Title: Small molecules identified in tempeh by LC-MS/MS

Tempeh is a cake of legumes or seeds bound together by fungal mycelium, traditionally of Rhizopus moulds, during fermentation. An ethanol extract was analysed by reversed-phase LC-MS/MS in positive ion mode, and compounds were named by library matching of fragment spectra.

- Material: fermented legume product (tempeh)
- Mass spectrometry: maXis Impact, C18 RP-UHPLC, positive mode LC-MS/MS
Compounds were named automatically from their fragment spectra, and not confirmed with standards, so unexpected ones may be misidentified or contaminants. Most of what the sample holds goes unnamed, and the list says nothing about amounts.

- Caffeoylcholine
- Chlorogenic acid
- Glu-Tyr
- Glycerophosphocholine
- Histidine
- N-Acetyltryptophan
- Phenylalanine
- Tryptophan
- Tyrosine

Chlorogenic acid is a widespread plant phenolic and most likely comes from the plant substrate of this tempeh. Free amino acids, N-acetyltryptophan and the dipeptide Glu-Tyr are consistent with fungal breakdown of protein.